Chlorophyll a-b binding protein, chloroplastic (Os06g0320500), Oryza sativa

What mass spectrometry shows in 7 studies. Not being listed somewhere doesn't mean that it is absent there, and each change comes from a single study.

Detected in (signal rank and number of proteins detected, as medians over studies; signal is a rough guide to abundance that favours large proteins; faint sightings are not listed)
seedling | no. 410 of 4200 (1 study)
shoot | no. 500 of 4300 (1 study)
shoot (Oryza sativa with Rhizoctonia solani) | no. 580 of 4300 (1 study)
leaf | no. 1200 of 7700 (4 studies, 140 to 2300)

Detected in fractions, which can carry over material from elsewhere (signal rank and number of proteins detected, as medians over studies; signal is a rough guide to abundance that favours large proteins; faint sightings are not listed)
shoot, extracellular vesicles (Oryza sativa with Rhizoctonia solani) | no. 100 of 3300 (1 study)
chloroplasts, membranes | no. 56 of 440 (1 study)
shoot, extracellular vesicles | no. 170 of 3900 (1 study)